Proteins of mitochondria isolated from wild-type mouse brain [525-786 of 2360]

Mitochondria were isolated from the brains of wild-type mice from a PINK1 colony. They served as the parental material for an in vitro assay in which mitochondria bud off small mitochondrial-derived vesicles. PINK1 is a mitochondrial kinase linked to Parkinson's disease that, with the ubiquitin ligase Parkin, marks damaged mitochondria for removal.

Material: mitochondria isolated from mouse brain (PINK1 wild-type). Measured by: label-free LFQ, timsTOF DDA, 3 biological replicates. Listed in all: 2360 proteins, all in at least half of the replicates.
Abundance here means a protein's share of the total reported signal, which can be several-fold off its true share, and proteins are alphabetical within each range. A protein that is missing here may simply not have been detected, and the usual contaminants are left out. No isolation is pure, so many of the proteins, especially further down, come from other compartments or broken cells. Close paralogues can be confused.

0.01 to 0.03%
Aars1: annotated in: cytoplasm and nucleus; Abi1: annotated in: cytoplasm and nucleus; Acad8: annotated in: mitochondrion; Acadsb: annotated in: mitochondrion; Acot9: annotated in: mitochondrion; Acsf2: annotated in: mitochondrion; Actg2: annotated in: cytoplasm and cytoskeleton; Actr1a: annotated in: cytoplasm and cytoskeleton; Actr1b: annotated in: cytoplasm and cytoskeleton; Add2: annotated in: cytoplasm and cytoskeleton; Adh5: annotated in: cytoplasm; Afg3l2: annotated in: mitochondrion; Ak1: annotated in: cytoplasm; Akap5: annotated in: postsynaptic recycling endosome membrane and cell projection; Akr1a1: annotated in: cytoplasm and cytosol; Akr1b1: annotated in: cytoplasm; Alb: annotated in: secreted.
Alcam: annotated in: cell membrane and cell projection; Aldh1a1: annotated in: cytoplasm and cytosol; Aldh9a1: annotated in: cytoplasm and cytosol; Alg2: annotated in: endoplasmic reticulum; Anks1b; Anxa5; Ap1b1: annotated in: cytoplasmic vesicle and clathrin-coated vesicle membrane; Aqp4: annotated in: cell membrane and basolateral cell membrane; Arl8b: annotated in: late endosome membrane and lysosome; Armc1: annotated in: cytoplasm and mitochondrion; Arpc2: annotated in: cytoplasm and cytoskeleton; Arpc3: annotated in: cytoplasm and cytoskeleton; Arpc4: annotated in: cytoplasm and cytoskeleton; Atad3a: annotated in: mitochondrion; Atp1b3: annotated in: apical cell membrane and basolateral cell membrane; Atp2b4: annotated in: membrane and cell projection; Baiap2: annotated in: cytoplasm and membrane.
Bcan: annotated in: secreted and extracellular space; Bcas1: annotated in: cytoplasm; Bsg: annotated in: cell membrane and photoreceptor inner segment; Cadm1: annotated in: cell membrane and synaptic cell membrane; Cadm4: annotated in: membrane; Camk2d; Cask: annotated in: nucleus and cytoplasm; Caskin1: annotated in: cytoplasm; Cct4: annotated in: cytoplasm and melanosome; Cct6a: annotated in: cytoplasm; Cct7: annotated in: cytoplasm; Clasp2: annotated in: cytoplasm and cytoskeleton; Clpp: annotated in: mitochondrion; Clybl: annotated in: mitochondrion; Cntnap2: annotated in: membrane and cell projection; Coq9: annotated in: mitochondrion; Coro1a: annotated in: cytoplasm and cytoskeleton.
Coro1c: annotated in: cell membrane and cell projection; Cox6c: annotated in: mitochondrion; Cpe: annotated in: cytoplasmic vesicle and secretory vesicle; Cpne6: annotated in: cytoplasm and cell membrane; Crip2; Cryab: annotated in: cytoplasm and cytosol; Crym: annotated in: cytoplasm; Csnk2a1: annotated in: nucleus; Ctnnd2: annotated in: nucleus and cell junction; Cyb5r3: annotated in: endoplasmic reticulum and mitochondrion; Dbn1: annotated in: cytoplasm and cell projection; Dbnl: annotated in: cytoplasm and cytoskeleton; Dbt: annotated in: mitochondrion; Dctn1: annotated in: cytoplasm and cytoskeleton; Ddt: annotated in: cytoplasm; Dhrs1: annotated in: endoplasmic reticulum; Dlg1.
Dlg2: annotated in: cell membrane and postsynaptic density; Dnaja2: annotated in: membrane; Dnaja3: annotated in: mitochondrion and cytoplasm; Dnajc5: annotated in: cytoplasm and cytosol; Dnm2: annotated in: cytoplasm and cytoskeleton; Dnm3: annotated in: cytoplasm and cytoskeleton; Dpysl4: annotated in: cytoplasm; Dstn; Dync1li1: annotated in: cytoplasm and chromosome; Eci2: annotated in: mitochondrion and peroxisome; Eef1b; Ehd3: annotated in: recycling endosome membrane and cell membrane; Epdr1: annotated in: lysosome and secreted; Ermn: annotated in: cytoplasm and cytoskeleton; Esd: annotated in: cytoplasm and cytoplasmic vesicle; Ethe1: annotated in: cytoplasm and nucleus; Exog: annotated in: mitochondrion.
Fahd1: annotated in: mitochondrion and cytoplasm; Fis1: annotated in: mitochondrion and peroxisome; Fkbp1a: annotated in: cytoplasm and cytosol; Fkbp8: annotated in: mitochondrion; Flot1: annotated in: cell membrane and endosome; Gad2: annotated in: cytoplasm and cytosol; Gcdh: annotated in: mitochondrion; Gcsh: annotated in: mitochondrion; Gh1: annotated in: secreted; Glrx5: annotated in: mitochondrion; Gna13: annotated in: membrane and melanosome; Gnas: annotated in: cell membrane and apical cell membrane; Gnb5: annotated in: membrane; Gng12: annotated in: cell membrane; Gng3: annotated in: cell membrane; Gng7: annotated in: cell membrane; Gpd1: annotated in: cytoplasm.
Gpr158: annotated in: cell membrane and postsynaptic cell membrane; Grm3: annotated in: cell membrane; Grpel1: annotated in: mitochondrion; Gstm5: annotated in: cytoplasm; Gstz1: annotated in: cytoplasm; Hagh: annotated in: mitochondrion and cytoplasm; Hdhd2; Hebp1: annotated in: cytoplasm; Higd1a: annotated in: mitochondrion; Hint1: annotated in: cytoplasm and nucleus; Hint2: annotated in: mitochondrion; Hmgcl: annotated in: mitochondrion and peroxisome; Homer1: annotated in: cytoplasm and postsynaptic density; Hpcal4; Hprt1: annotated in: cytoplasm; Hras: annotated in: cell membrane and Golgi; Hsd17b4: annotated in: peroxisome.
Hsd17b8: annotated in: mitochondrion; Hsdl2: annotated in: peroxisome and mitochondrion; Hsph1: annotated in: cytoplasm and nucleus; Hyou1: annotated in: endoplasmic reticulum; Idh1: annotated in: cytoplasm and cytosol; Impa1: annotated in: cytoplasm; Kctd12: annotated in: presynaptic cell membrane and postsynaptic cell membrane; Kif21a: annotated in: cytoplasm and cytoskeleton; Kif2a: annotated in: cytoplasm and cytoskeleton; Kif5b: annotated in: cytoplasm and cytoskeleton; Kpnb1: annotated in: cytoplasm and nucleus; Lactb: annotated in: mitochondrion; Lancl2: annotated in: nucleus and cytoplasm; Lgi1: annotated in: secreted and synapse; Lrrc59: annotated in: microsome membrane and endoplasmic reticulum; Lxn: annotated in: cytoplasm; Ly6h: annotated in: cell membrane.
Maob: annotated in: mitochondrion; Map4: annotated in: cytoplasm and cytoskeleton; Mapk1: annotated in: cytoplasm and cytoskeleton; Mapre3: annotated in: cytoplasm and cytoskeleton; Mccc2: annotated in: mitochondrion; Me2: annotated in: mitochondrion; Mecr: annotated in: mitochondrion; Mff: annotated in: mitochondrion and peroxisome; Micos13: annotated in: mitochondrion; Mpst: annotated in: cytoplasm and mitochondrion; Mrpl12: annotated in: mitochondrion; Msn: annotated in: cell membrane and cytoplasm; Mtch1: annotated in: mitochondrion; Mthfd1l: annotated in: mitochondrion; Mtnd1: annotated in: mitochondrion; Mtnd5: annotated in: mitochondrion; Mtx1: annotated in: mitochondrion.
Myh9: annotated in: cytoplasm and cytoskeleton; Myl6; Nadk2: annotated in: mitochondrion; Ncam2: annotated in: cell membrane; Ndrg1: annotated in: cytoplasm and cytosol; Ndrg3; Ndufaf2: annotated in: mitochondrion; Ndufb1: annotated in: mitochondrion; Ndufb5: annotated in: mitochondrion; Ndufv3; Nefl: annotated in: cell projection and axon; Nfs1: annotated in: mitochondrion; Nfu1: annotated in: mitochondrion and cytoplasm; Nherf1: annotated in: cytoplasm and apical cell membrane; Nit2: annotated in: cytoplasm; Nrcam: annotated in: cell membrane and cell projection; Nrgn: annotated in: cytoplasm and synapse.
Ntrk2: annotated in: cell membrane and endosome membrane; Ociad1: annotated in: endosome; Omg: annotated in: cell membrane; Opcml; Otub1: annotated in: cytoplasm; Pabpc1: annotated in: cytoplasm and stress granule; Pafah1b2: annotated in: cytoplasm; Pcbp1: annotated in: nucleus and cytoplasm; Pde2a: annotated in: cytoplasm and mitochondrion; Pdk2: annotated in: mitochondrion; Pdk3: annotated in: mitochondrion; Pdxk: annotated in: cytoplasm and cytosol; Pfn2: annotated in: cytoplasm and cytoskeleton; Pgm1: annotated in: cytoplasm; Pgrmc1: annotated in: microsome membrane and endoplasmic reticulum; Phf24; Phyhip.
Pi4ka: annotated in: cytoplasm and cell membrane; Pitpna: annotated in: cytoplasm and nucleus; Pitpnm1: annotated in: cytoplasm and Golgi; Pitrm1: annotated in: mitochondrion; Ppib: annotated in: endoplasmic reticulum and melanosome; Ppif: annotated in: mitochondrion; Ppp1r9b: annotated in: cytoplasm and cytoskeleton; Ppp2r2a; Ppt1: annotated in: lysosome and secreted; Prkaca: annotated in: cytoplasm and cell membrane; Prkar2a: annotated in: cytoplasm and cell membrane; Prxl2a: annotated in: cytoplasm and secreted; Psat1; Psd3: annotated in: cell membrane and cell projection; Ptprz1: annotated in: cell membrane and secreted; Pura: annotated in: nucleus; Pvalb.
Pygm; Rab10: annotated in: cytoplasmic vesicle membrane and Golgi; Rab11b: annotated in: recycling endosome membrane and cytoplasmic vesicle; Rab18: annotated in: endoplasmic reticulum and Golgi; Rack1: annotated in: cell membrane and cytoplasm; Rala: annotated in: cell membrane and cleavage furrow; Rap2a: annotated in: midbody and cell projection; Rhog: annotated in: cell membrane; Rida: annotated in: cytoplasm and nucleus; Rmdn3: annotated in: mitochondrion and cytoplasm; Rpl18: annotated in: cytoplasm and cytosol; Rpl3: annotated in: nucleus and nucleolus; Rpl5: annotated in: cytoplasm and nucleus; Rpl7: annotated in: cytoplasm; Rplp1; Rpn1: annotated in: endoplasmic reticulum; Rpn2: annotated in: endoplasmic reticulum.
Rps2: annotated in: cytoplasm and nucleus; Rps3a: annotated in: cytoplasm and nucleus; Rps4x: annotated in: cytoplasm and nucleus; Rps5: annotated in: cytoplasm and nucleus; Rps7: annotated in: cytoplasm and cytoskeleton; Rps8: annotated in: cytoplasm and membrane; Scamp1: annotated in: Golgi and recycling endosome membrane; Sdhc: annotated in: mitochondrion; Serpinb1a: annotated in: secreted and cytoplasm; Sgip1: annotated in: membrane and clathrin-coated pit; Sh3glb2: annotated in: cytoplasm; Skp1; Slc12a2: annotated in: basolateral cell membrane; Slc17a7: annotated in: cytoplasmic vesicle and secretory vesicle; Slc25a10: annotated in: mitochondrion; Slc25a18: annotated in: mitochondrion; Slc4a10: annotated in: basolateral cell membrane and apical cell membrane.
Snd1: annotated in: cytoplasm and nucleus; Snph: annotated in: membrane and synapse; Spr: annotated in: cytoplasm; Sptbn2; Stoml2: annotated in: cell membrane and mitochondrion; Syngr1: annotated in: cytoplasmic vesicle and secretory vesicle; Tcp1: annotated in: cytoplasm and cytosol; Thnsl1; Timm44: annotated in: mitochondrion; Tmem65: annotated in: cell membrane and mitochondrion; Tmod2: annotated in: cytoplasm and cytoskeleton; Tomm22: annotated in: mitochondrion; Tomm40: annotated in: mitochondrion; Tppp3: annotated in: cytoplasm and cytoskeleton; Trap1: annotated in: mitochondrion; Ttn: annotated in: cytoplasm and nucleus; Tubb6: annotated in: cytoplasm and cytoskeleton.
Txn: annotated in: nucleus and cytoplasm; Vamp1: annotated in: cytoplasmic vesicle and secretory vesicle; Vapa: annotated in: endoplasmic reticulum and cell membrane; Vapb: annotated in: endoplasmic reticulum; Vat1: annotated in: cytoplasm and mitochondrion; Vat1l; Wasf1: annotated in: cytoplasm and cytoskeleton.